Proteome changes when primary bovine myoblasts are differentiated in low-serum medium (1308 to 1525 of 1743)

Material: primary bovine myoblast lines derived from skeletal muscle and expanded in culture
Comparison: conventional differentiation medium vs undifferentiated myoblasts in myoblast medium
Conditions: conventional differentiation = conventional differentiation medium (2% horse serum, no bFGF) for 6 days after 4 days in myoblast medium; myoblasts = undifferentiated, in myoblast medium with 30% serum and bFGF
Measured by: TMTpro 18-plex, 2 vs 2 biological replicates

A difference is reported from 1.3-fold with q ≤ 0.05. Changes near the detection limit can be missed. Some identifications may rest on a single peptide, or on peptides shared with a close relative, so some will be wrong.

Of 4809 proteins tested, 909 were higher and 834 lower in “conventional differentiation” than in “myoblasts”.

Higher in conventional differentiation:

| id | description | factor | replicates agreeing |
| --- | --- | --- | --- |
| A0A3Q1MAH3 | Lunapark, ER junction formation factor | 1.6x | 2/2 |
| CSRP2 | Cysteine and glycine-rich protein 2 | 1.6x | 2/2 |
| SYNC | Syncoilin, intermediate filament protein | 1.6x | 2/2 |
| A0A3Q1M4X8 | PVR cell adhesion molecule | 1.6x | 2/2 |
| MAP3K3 | Mitogen-activated protein kinase kinase kinase 3 | 1.6x | 2/2 |
| COG5 | COG5 protein | 1.6x | 2/2 |
| LEMD2 | LEM domain containing 2 | 1.6x | 2/2 |
| PRPF38A | Pre-mRNA-splicing factor 38A | 1.6x | 2/2 |
| A0A3Q1LZL8 | Uncharacterized protein | 1.6x | 2/2 |
| A0A3Q1LRU3 | 2,4-dienoyl-CoA reductase 2 | 1.6x | 2/2 |
| HPF1 | Histone PARylation factor 1 | 1.6x | 2/2 |
| MPG | N-methylpurine DNA glycosylase | 1.6x | 2/2 |
| ISYNA1 | Inositol-3-phosphate synthase 1 | 1.6x | 2/2 |
| AMPD1 | AMP deaminase | 1.6x | 2/2 |
| ARSB | ARSB protein | 1.6x | 2/2 |
| AP3S1 | AP-3 complex subunit sigma-1 | 1.6x | 2/2 |
| MYL12B | Myosin regulatory light chain 12B | 1.6x | 2/2 |
| CBR4 | 3-oxoacyl-[acyl-carrier-protein] reductase | 1.6x | 2/2 |
| SCCPDH | Saccharopine dehydrogenase-like oxidoreductase | 1.6x | 2/2 |
| TMEM126A | Transmembrane protein 126A | 1.6x | 2/2 |
| FBXL20 | F-box/LRR-repeat protein 20 | 1.6x | 2/2 |
| DPYSL3 | DPYSL3 protein | 1.6x | 2/2 |
| PGM5 | PGM5 protein | 1.6x | 2/2 |
| HSPB2 | Heat shock 27kDa protein 2 | 1.6x | 2/2 |
| CSAD | Cysteine sulfinic acid decarboxylase | 1.6x | 2/2 |
| G3MXT2 | Histone domain-containing protein | 1.6x | 2/2 |
| DNASE2 | Deoxyribonuclease-2-alpha | 1.6x | 2/2 |
| ACADS | Short-chain specific acyl-CoA dehydrogenase, mitochondrial | 1.6x | 2/2 |
| RAB30 | Ras-related protein Rab-30 | 1.5x | 2/2 |
| GABARAPL2 | Gamma-aminobutyric acid receptor-associated protein-like 2 | 1.5x | 2/2 |
| PRDX5 | Peroxiredoxin-5, mitochondrial | 1.5x | 2/2 |
| A0A3Q1M5E5 | Talin 2 | 1.5x | 2/2 |
| TKFC | Triokinase/FMN cyclase | 1.5x | 2/2 |
| WDFY1 | WD repeat and FYVE domain-containing protein 1 | 1.5x | 2/2 |
| SLC12A9 | Solute carrier family 12 member 9 | 1.5x | 2/2 |
| A0A3Q1NH43 | Polypyrimidine tract binding protein 2 | 1.5x | 2/2 |
| AEBP1 | AE binding protein 1 | 1.5x | 2/2 |
| TMEM106B | Transmembrane protein 106B | 1.5x | 2/2 |
| HTRA3 | HtrA serine peptidase 3 | 1.5x | 2/2 |
| SAMM50 | Sorting and assembly machinery component 50 homolog | 1.5x | 2/2 |
| NDUFB6 | NADH dehydrogenase [ubiquinone] 1 beta subcomplex subunit 6 | 1.5x | 2/2 |
| PGM3 | Phosphoacetylglucosamine mutase | 1.5x | 2/2 |
| ARHGAP1 | Rho GTPase activating protein 1 | 1.5x | 2/2 |
| PCDH7 | Protocadherin 7 | 1.5x | 2/2 |
| DHRS11 | Dehydrogenase/reductase SDR family member 11 | 1.5x | 2/2 |
| P4HA3 | Prolyl 4-hydroxylase subunit alpha-3 | 1.5x | 2/2 |
| DNAJA4 | DnaJ heat shock protein family (Hsp40) member A4 | 1.5x | 2/2 |
| ACSS3 | Acyl-CoA synthetase short-chain family member 3, mitochondrial | 1.5x | 2/2 |
| NDUFV1 | NADH dehydrogenase [ubiquinone] flavoprotein 1, mitochondrial | 1.5x | 2/2 |
| AK3 | GTP:AMP phosphotransferase AK3, mitochondrial | 1.5x | 2/2 |
| TMEM263 | Transmembrane protein 263 | 1.5x | 2/2 |
| MDH2 | Malate dehydrogenase, mitochondrial | 1.5x | 2/2 |
| PTP4A2 | PTP4A2 protein | 1.5x | 2/2 |
| GCDH | Glutaryl-CoA dehydrogenase, mitochondrial | 1.5x | 2/2 |
| TOMM40L | Mitochondrial import receptor subunit TOM40B | 1.5x | 2/2 |
| MAPK3 | Mitogen-activated protein kinase | 1.5x | 2/2 |
| SERINC1 | Serine incorporator 1 | 1.5x | 2/2 |
| TAGLN | Transgelin | 1.5x | 2/2 |
| A0A3Q1MFD9 | Translocase of inner mitochondrial membrane domain containing 1 | 1.5x | 2/2 |
| XDH | Xanthine dehydrogenase/oxidase | 1.5x | 2/2 |
| TMED4 | Transmembrane p24 trafficking protein 4 | 1.5x | 2/2 |
| A0A3Q1LQY0 | TMEM9 domain family member B | 1.5x | 2/2 |
| ESYT1 | Extended synaptotagmin 1 | 1.5x | 2/2 |
| SORBS1 | Sorbin and SH3 domain containing 1 | 1.5x | 2/2 |
| MYH7 | Myosin-7 | 1.5x | 2/2 |
| UVRAG | UV radiation resistance associated | 1.5x | 2/2 |
| GNB1 | Guanine nucleotide-binding protein G(I)/G(S)/G(T) subunit beta-1 | 1.5x | 2/2 |
| TMEM63B | Transmembrane protein 63B | 1.5x | 2/2 |
| TRPV2 | Transient receptor potential cation channel subfamily V member 2 | 1.5x | 2/2 |
| RFTN1 | Raftlin, lipid raft linker 1 | 1.5x | 2/2 |
| KRAS | KRAS proto-oncogene, GTPase | 1.5x | 2/2 |
| UACA | Uveal autoantigen with coiled-coil domains and ankyrin repeats protein | 1.5x | 2/2 |
| DYNC1LI2 | Dynein light intermediate chain | 1.5x | 2/2 |
| CDC42 | Cell division control protein 42 homolog | 1.5x | 2/2 |
| A0A3Q1LN23 | Calsequestrin | 1.5x | 2/2 |
| SMAD3 | Mothers against decapentaplegic homolog | 1.5x | 2/2 |
| MYADM | Myeloid-associated differentiation marker | 1.5x | 2/2 |
| TMED9 | Transmembrane emp24 domain-containing protein 9 | 1.5x | 2/2 |
| NPR2 | Atrial natriuretic peptide receptor 2 | 1.5x | 2/2 |
| SLC25A46 | Solute carrier family 25 member 46 | 1.5x | 2/2 |
| UGP2 | UTP--glucose-1-phosphate uridylyltransferase | 1.5x | 2/2 |
| FMC1 | Protein FMC1 homolog | 1.5x | 2/2 |
| ATP5F1A | ATP synthase F(1) complex subunit alpha, mitochondrial | 1.5x | 2/2 |
| NDUFA12 | NADH dehydrogenase [ubiquinone] 1 alpha subcomplex subunit 12 | 1.5x | 2/2 |
| A0A3Q1LNS5 | Pleckstrin homology like domain family B member 2 | 1.5x | 2/2 |
| B3GAT3 | Galactosylgalactosylxylosylprotein 3-beta-glucuronosyltransferase | 1.5x | 2/2 |
| DST | Dystonin | 1.5x | 2/2 |
| TNS1 | Tensin-1 | 1.5x | 2/2 |
| COPS8 | COP9 signalosome subunit 8 | 1.5x | 2/2 |
| TOM1 | Target of myb1 membrane trafficking protein | 1.5x | 2/2 |
| IDI1 | Isopentenyl-diphosphate Delta-isomerase 1 | 1.5x | 2/2 |
| CFL2 | Cofilin-2 | 1.5x | 2/2 |
| RHOG | Ras homolog family member G | 1.5x | 2/2 |
| PRKACA | cAMP-dependent protein kinase catalytic subunit alpha | 1.5x | 2/2 |
| SCRIB | Scribble planar cell polarity protein | 1.5x | 2/2 |
| CAV2 | Caveolin-2 | 1.5x | 2/2 |
| RTN4IP1 | NAD(P)H oxidoreductase RTN4IP1, mitochondrial | 1.5x | 2/2 |
| GYG2 | Glycogenin 2 | 1.5x | 2/2 |
| DTNBP1 | Dysbindin | 1.5x | 2/2 |
| COX6C | Cytochrome c oxidase subunit 6C | 1.5x | 2/2 |
| A0A3Q1MLV2 | Solute carrier family 25 member 12 | 1.5x | 2/2 |
| ATP5MK | ATP synthase F(0) complex subunit k, mitochondrial | 1.5x | 2/2 |
| LSP1 | Lymphocyte specific protein 1 | 1.5x | 2/2 |
| CRYZ | Zeta-crystallin | 1.5x | 2/2 |
| GORASP2 | Golgi reassembly stacking protein 2 | 1.5x | 2/2 |
| MACROH2A1 | Core histone macro-H2A | 1.5x | 2/2 |
| SIL1 | Nucleotide exchange factor SIL1 | 1.5x | 2/2 |
| CWF19L1 | CWF19 like cell cycle control factor 1 | 1.5x | 2/2 |
| ACTN1 | Alpha-actinin-1 | 1.5x | 2/2 |

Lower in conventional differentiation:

| gene name | description | factor | replicates agreeing |
| --- | --- | --- | --- |
| ADSS2 | Adenylosuccinate synthetase isozyme 2 | 1.5x | 2/2 |
| GTF2F1 | General transcription factor IIF subunit 1 | 1.5x | 2/2 |
| SAFB2 | Scaffold attachment factor B2 | 1.5x | 2/2 |
| THOC3 | THO complex subunit 3 | 1.5x | 2/2 |
| HNRNPF | Heterogeneous nuclear ribonucleoprotein F | 1.5x | 2/2 |
| EED | Polycomb protein EED | 1.5x | 2/2 |
| GPALPP1 | GPALPP motifs-containing protein 1 | 1.5x | 2/2 |
| G3BP2 | G3BP stress granule assembly factor 2 | 1.5x | 2/2 |
| CCT6A | T-complex protein 1 subunit zeta | 1.5x | 2/2 |
| AURKA | Aurora kinase A | 1.5x | 2/2 |
| DAZAP1 | DAZ associated protein 1 | 1.5x | 2/2 |
| TRA2B | Transformer-2 protein homolog beta | 1.5x | 2/2 |
| KCMF1 | E3 ubiquitin-protein ligase KCMF1 | 1.5x | 2/2 |
| EBNA1BP2 | EBNA1 binding protein 2 | 1.5x | 2/2 |
| WDR6 | tRNA (34-2'-O)-methyltransferase regulator WDR6 | 1.5x | 2/2 |
| TRMT6 | tRNA (adenine(58)-N(1))-methyltransferase non-catalytic subunit TRM6 | 1.5x | 2/2 |
| PRRC2C | Proline rich coiled-coil 2C | 1.5x | 2/2 |
| TTC1 | Tetratricopeptide repeat protein 1 | 1.5x | 2/2 |
| PLOD3 | Procollagen-lysine,2-oxoglutarate 5-dioxygenase 3 | 1.5x | 2/2 |
| A0A3Q1N108 | Leucyl-tRNA synthetase | 1.5x | 2/2 |
| ENSA | Alpha-endosulfine | 1.5x | 2/2 |
| HNRNPH1 | Heterogeneous nuclear ribonucleoprotein H1 | 1.5x | 2/2 |
| URB2 | URB2 ribosome biogenesis homolog | 1.5x | 2/2 |
| RBM12 | RNA binding motif protein 12 | 1.5x | 2/2 |
| DHX15 | DEAH-box helicase 15 | 1.5x | 2/2 |
| MAPK7 | Mitogen-activated protein kinase 7 | 1.5x | 2/2 |
| ITPRIP | Inositol 1,4,5-trisphosphate receptor-interacting protein | 1.5x | 2/2 |
| EIF4G2 | Eukaryotic translation initiation factor 4 gamma 2 | 1.5x | 2/2 |
| RPLP0 | Large ribosomal subunit protein uL10 | 1.5x | 2/2 |
| ARFGAP2 | ADP-ribosylation factor GTPase-activating protein 2 | 1.5x | 2/2 |
| CERS2 | Ceramide synthase 2 | 1.5x | 2/2 |
| PRRC2B | Proline rich coiled-coil 2B | 1.5x | 2/2 |
| SF3A2 | Splicing factor 3A subunit 2 | 1.5x | 2/2 |
| SNRPB2 | Small nuclear ribonucleoprotein polypeptide B2 | 1.5x | 2/2 |
| PUM1 | Pumilio RNA binding family member 1 | 1.5x | 2/2 |
| RPL23A | Large ribosomal subunit protein uL23 | 1.5x | 2/2 |
| FABP4 | Fatty acid-binding protein, adipocyte | 1.5x | 2/2 |
| NCOR2 | Nuclear receptor corepressor 2 | 1.5x | 2/2 |
| PARN | Poly(A)-specific ribonuclease PARN | 1.5x | 2/2 |
| PHYH | Phytanoyl-CoA dioxygenase, peroxisomal | 1.5x | 2/2 |
| VMP1 | Vacuole membrane protein 1 | 1.5x | 2/2 |
| RBM25 | RNA binding motif protein 25 | 1.5x | 2/2 |
| SRFBP1 | Serum response factor-binding protein 1 | 1.5x | 2/2 |
| CDK11B | Protein kinase domain-containing protein | 1.5x | 2/2 |
| XPO4 | Exportin 4 | 1.5x | 2/2 |
| MED14 | Mediator of RNA polymerase II transcription subunit 14 | 1.5x | 2/2 |
| PTBP1 | Polypyrimidine tract-binding protein 1 | 1.5x | 2/2 |
| RPS27 | Small ribosomal subunit protein eS27 | 1.5x | 2/2 |
| VBP1 | Prefoldin subunit 3 | 1.5x | 2/2 |
| HNRNPA2B1 | Heterogeneous nuclear ribonucleoproteins A2/B1 | 1.5x | 2/2 |
| CSTF1 | Cleavage stimulation factor subunit 1 | 1.5x | 2/2 |
| ARL3 | ADP-ribosylation factor-like protein 3 | 1.5x | 2/2 |
| ERF | ETS2 repressor factor | 1.5x | 2/2 |
| EIF3L | Eukaryotic translation initiation factor 3 subunit L | 1.5x | 2/2 |
| EIF3H | Eukaryotic translation initiation factor 3 subunit H | 1.5x | 2/2 |
| SMARCE1 | SMARCE1 protein | 1.5x | 2/2 |
| CLCN6 | Chloride channel protein | 1.5x | 2/2 |
| CTR9 | CTR9 homolog, Paf1/RNA polymerase II complex component | 1.5x | 2/2 |
| THOC7 | THO complex subunit 7 homolog | 1.5x | 2/2 |
| ARL6IP6 | ADP-ribosylation factor-like protein 6-interacting protein 6 | 1.5x | 2/2 |
| SDE2 | SDE2 telomere maintenance homolog | 1.5x | 2/2 |
| ARGLU1 | Arginine and glutamate-rich protein 1 | 1.5x | 2/2 |
| PQBP1 | Polyglutamine-binding protein 1 | 1.5x | 2/2 |
| BIRC6 | Baculoviral IAP repeat containing 6 | 1.5x | 2/2 |
| PCBP2 | Poly(RC) binding protein 2 | 1.5x | 2/2 |
| ACOX1 | Peroxisomal acyl-coenzyme A oxidase 1 | 1.5x | 2/2 |
| FXYD6 | FXYD domain-containing ion transport regulator 6 | 1.5x | 2/2 |
| MFAP1 | Microfibrillar-associated protein 1 | 1.5x | 2/2 |
| SRSF7 | Serine/arginine-rich splicing factor 7 | 1.5x | 2/2 |
| PAK1IP1 | p21-activated protein kinase-interacting protein 1 | 1.5x | 2/2 |
| QRICH1 | Transcriptional regulator QRICH1 | 1.5x | 2/2 |
| CHD4 | Chromodomain helicase DNA binding protein 4 | 1.5x | 2/2 |
| PTPN12 | Protein tyrosine phosphatase non-receptor type 12 | 1.5x | 2/2 |
| MAPRE2 | Microtubule-associated protein RP/EB family member 2 | 1.5x | 2/2 |
| DDX50 | DExD-box helicase 50 | 1.5x | 2/2 |
| C1D | Nuclear nucleic acid-binding protein C1D | 1.5x | 2/2 |
| PSMC1 | Proteasome (Prosome, macropain) 26S subunit, ATPase, 1 | 1.5x | 2/2 |
| NOC3L | Nucleolar complex protein 3 homolog | 1.5x | 2/2 |
| PLIN3 | Perilipin | 1.5x | 2/2 |
| MAP2K3 | Mitogen-activated protein kinase kinase 3 | 1.5x | 2/2 |
| FUT8 | Alpha-(1,6)-fucosyltransferase | 1.5x | 2/2 |
| IRF2BP2 | Interferon regulatory factor 2 binding protein 2 | 1.5x | 2/2 |
| A0A3Q1MGE8 | Smad nuclear interacting protein 1 | 1.5x | 2/2 |
| CDC27 | Cell division cycle protein 27 homolog | 1.5x | 2/2 |
| MOV10 | Putative helicase MOV-10 | 1.5x | 2/2 |
| LRRC59 | Leucine-rich repeat-containing protein 59 | 1.4x | 2/2 |
| EIF4E | Eukaryotic translation initiation factor 4E | 1.4x | 2/2 |
| SMARCB1 | SWI/SNF-related matrix-associated actin-dependent regulator of chromatin subfamily B member 1 | 1.4x | 2/2 |
| IK | IK cytokine | 1.4x | 2/2 |
| NAA10 | N-alpha-acetyltransferase 10 | 1.4x | 2/2 |
| RPL10 | Large ribosomal subunit protein uL16 | 1.4x | 2/2 |
| A0A3Q1MJ47 | Methyl-CpG binding domain protein 3 | 1.4x | 2/2 |
| HSPA1L | Heat shock 70 kDa protein 1-like | 1.4x | 2/2 |
| PDE12 | 2',5'-phosphodiesterase 12 | 1.4x | 2/2 |
| DHRS4 | Dehydrogenase/reductase SDR family member 4 | 1.4x | 2/2 |
| HAX1 | HCLS1-associated protein X-1 | 1.4x | 2/2 |
| PPA1 | Inorganic pyrophosphatase | 1.4x | 2/2 |
| PPP1R14B | Protein phosphatase 1 regulatory subunit 14 | 1.4x | 2/2 |
| RPLP2 | Large ribosomal subunit protein P2 | 1.4x | 2/2 |
| RFC2 | Replication factor C subunit 2 | 1.4x | 2/2 |
| RPL14 | Large ribosomal subunit protein eL14 | 1.4x | 2/2 |
| A0A3Q1LY05 | Tight junction protein 2 | 1.4x | 2/2 |
| XRCC1 | X-ray repair cross complementing 1 | 1.4x | 2/2 |
| USP15 | Ubiquitin carboxyl-terminal hydrolase 15 | 1.4x | 2/2 |
| F1MIW9 | YTH domain containing 1 | 1.4x | 2/2 |
| EPPK1 | Epiplakin 1 | 1.4x | 2/2 |
| A0A3Q1M3H9 | Coiled-coil domain containing 12 | 1.4x | 2/2 |
| RFC5 | Replication factor C (Activator 1) 5, 36.5kDa | 1.4x | 2/2 |
| RPL12 | Large ribosomal subunit protein uL11 | 1.4x | 2/2 |